# SLC2A1 – MFS domain-containing protein in Cavia porcellus

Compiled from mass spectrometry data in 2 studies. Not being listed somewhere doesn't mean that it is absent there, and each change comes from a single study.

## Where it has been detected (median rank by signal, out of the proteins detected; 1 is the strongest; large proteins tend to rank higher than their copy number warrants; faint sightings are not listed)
  retina; #270 of 6600 (1 study)
  choroid; #390 of 6700 (1 study)
  sclera; #1300 of 6100 (1 study)
  cochlea; #850 of 1300 (1 study)